== E3 ubiquitin protein ligase (orf19.12313) in Candida albicans ==

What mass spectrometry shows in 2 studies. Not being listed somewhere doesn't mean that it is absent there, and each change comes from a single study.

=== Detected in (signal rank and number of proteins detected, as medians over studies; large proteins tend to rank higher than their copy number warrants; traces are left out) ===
cultured cells [rank 1200 of 3300 (1 study)]
bone marrow-derived macrophages (Mus musculus with Candida albicans) [rank 4500 of 9300 (1 study)]

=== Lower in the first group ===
Candida albicans SC5314 cells; Spider medium vs YNB minimal medium: 1.7x (n=4)